# DG 18:1_18:3

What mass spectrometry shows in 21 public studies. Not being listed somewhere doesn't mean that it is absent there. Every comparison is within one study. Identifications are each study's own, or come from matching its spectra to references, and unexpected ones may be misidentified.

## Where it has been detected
* blood plasma (Homo sapiens): 3 studies
* blood plasma (Mus musculus): 3 studies
* liver (Mus musculus): 3 studies
* skeletal muscle (Danio rerio): 1 study
* whole body (Haemonchus contortus): 1 study
* tongue (Homo sapiens): 1 study
* bone (Homo sapiens): 1 study
* adipose stem cells (Homo sapiens): 1 study
* blood (Homo sapiens): 1 study
* HT-1080 cells (Homo sapiens): 1 study
* white adipose tissue (Homo sapiens): 1 study
* heart (Mus musculus): 1 study
* feces (Mus musculus): 1 study
* liver tumor (Mus musculus): 1 study
* lung (Mus musculus): 1 study
* lung (Mus musculus with Mycobacterium tuberculosis): 1 study
* heart ventricle (Mus musculus): 1 study

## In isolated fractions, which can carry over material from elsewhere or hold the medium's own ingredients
* kidney cortex, mitochondria (Rattus norvegicus): 1 study

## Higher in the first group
* streptozotocin-induced diabetes (16 weeks) vs non-diabetic vehicle [blood plasma of adult male FVB/NJ mice]: 5.8× (n=6)
* border region 3 h after ischemia/reperfusion vs sham control [left ventricle heart tissue of mice]: 1.9× (n=6)

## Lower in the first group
* swim training (4 weeks) vs non-swimming [blood plasma of adult male FVB/N mice]: 2.4× (n=6)
* alkylglycerol diet vs standard chow, in non-transgenic mice [blood plasma of 26-week-old female mice]: 2.1× (n=11)
* infarct region 3 days after ischemia/reperfusion vs sham control [left ventricle heart tissue of mice]: 2.8× (n=6)
* border region 3 days after ischemia/reperfusion vs sham control [left ventricle heart tissue of mice]: 2.5× (n=6)
* alkylglycerol diet vs standard chow, in non-transgenic mice [ventricles of 26-week-old female mice]: 2.1× (n=11)
* alkylglycerol diet vs standard chow, in non-transgenic mice [ventricles of 26-week-old male mice]: 2.6× (n=7)
* 4 weeks after Mycobacterium tuberculosis infection vs uninfected [lung of adult female BALB/c mice]: 1.7× (n=6)
* 12 weeks after Mycobacterium tuberculosis infection vs uninfected [lung of adult female BALB/c mice]: 2.2× (n=5)

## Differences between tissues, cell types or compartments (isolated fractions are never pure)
* infarct vs remote region 3 days after ischemia/reperfusion [left ventricle heart tissue of mice]: 1.9× lower (n=6)